== Endoplasmic reticulum-Golgi intermediate compartment protein 3 (ergic3), Danio rerio ==

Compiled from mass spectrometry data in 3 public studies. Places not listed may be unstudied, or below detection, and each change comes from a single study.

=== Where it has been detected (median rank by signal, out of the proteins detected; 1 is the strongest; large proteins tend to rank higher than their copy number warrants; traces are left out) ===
* larval trunk  rank 1600 of 5700 (1 study)
* PAC2 cells  rank 2600 of 6400 (1 study)
* embryo  rank 3200 of 7700 (1 study)

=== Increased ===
* day 18 (early stationary phase) vs day 7 (mid-exponential phase), in zebrafish PAC2 embryonic cell line cultured cells: 1.7x (n=3)